**Arabidopsis thaliana Methionyl-tRNA formyltransferase, mitochondrial (PDE194)**

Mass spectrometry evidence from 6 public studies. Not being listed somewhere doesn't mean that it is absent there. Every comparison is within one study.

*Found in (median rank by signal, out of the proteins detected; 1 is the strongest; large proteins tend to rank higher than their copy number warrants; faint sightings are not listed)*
• shoot | #2100 of 3700 (1 study)
• seedling | #2700 of 5800 (3 studies, 1300 to 3000)
• whole plant | #4300 of 10000 (1 study)
• seed | #5200 of 7800 (1 study)